== Homo sapiens KEL (Kell blood group glycoprotein) ==

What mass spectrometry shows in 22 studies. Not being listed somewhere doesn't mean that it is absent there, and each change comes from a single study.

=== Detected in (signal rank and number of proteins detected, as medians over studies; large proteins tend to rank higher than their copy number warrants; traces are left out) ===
- blood | no. 110 of 3400 (1 study)
- infected red blood cells (Plasmodium falciparum with Homo sapiens) | no. 140 of 1900 (1 study)
- red blood cells | no. 290 of 650 (6 studies, 160 to 530)
- temporal artery | no. 1000 of 4200 (1 study)
- occipital artery | no. 1400 of 4200 (1 study)
- pelvis bone marrow | no. 1700 of 5500 (1 study)
- thrombus | no. 820 of 1200 (1 study)
- bone marrow reticulocytes | no. 990 of 1700 (1 study)
- skull bone marrow | no. 1800 of 4300 (1 study)
- vertebra bone marrow | no. 2100 of 5400 (1 study)
- skull | no. 2200 of 5100 (1 study)
- thoracic aorta | no. 2600 of 6800 (1 study)
- vertebra | no. 2800 of 5700 (1 study)
- pelvis | no. 2800 of 5400 (1 study)
- K562 cells | no. 4200 of 7700 (3 studies, 3900 to 4400)

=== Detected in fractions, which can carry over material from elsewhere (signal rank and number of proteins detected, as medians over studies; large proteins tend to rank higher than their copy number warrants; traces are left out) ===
- red blood cells, membranes | no. 64 of 770 (2 studies, 27 to 100)
- red blood cells, membrane vesicles | no. 95 of 410 (1 study)
- amniotic fluid, extracellular vesicles | no. 910 of 3400 (1 study)

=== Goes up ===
- human H460 lung cancer cells | TM9SF2 knockdown vs non-targeting shRNA control | 1.5-fold (n=3)
- lysosomes isolated by Lyso-IP from human K562 CRISPRi cells (total lysosomal extract) | ATP6V1E1 knockdown vs non-targeting control | 1.5-fold (n=3)
- human K562 chronic myeloid leukemia cells and their imatinib-resistant derivative ImR | imatinib-resistant ImR vs parental K562, both drug-free | 1.3-fold (n=4)
- human K562 chronic myeloid leukemia cells and their imatinib-resistant derivative ImR | imatinib vs untreated in K562 | 1.7-fold (n=4)
- hemoglobin-depleted erythrocyte ghosts from human donor blood | blood frozen at -80 °C for 21 days vs fresh, ghosts | 2.5-fold (n=3)
- erythrocyte membrane vesicles extruded from ghosts of human donor erythrocytes | blood frozen at -80 °C for 21 days vs fresh, extruded vesicles | 2-fold (n=3)
- sonicate fluid from arthroplasty components removed at revision surgery from people | periprosthetic joint infection vs non-infectious arthroplasty failure | 1.9-fold (n=24)

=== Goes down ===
- human Calu-3 lung adenocarcinoma cells | ancestral SARS-CoV-2 (7 days) vs UV-inactivated ancestral virus | 1.4-fold (n=3)
- human MEG-01 megakaryoblastic cells | wild-type FLI1 overexpression vs empty vector | 1.5-fold (n=4)

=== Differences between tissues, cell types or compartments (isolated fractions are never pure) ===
- Homo sapiens | skull vs pelvis | 1.5-fold higher (n=15)
- Homo sapiens | whole adipose tissue vs stromal vascular fraction | 4.4-fold higher (n=7)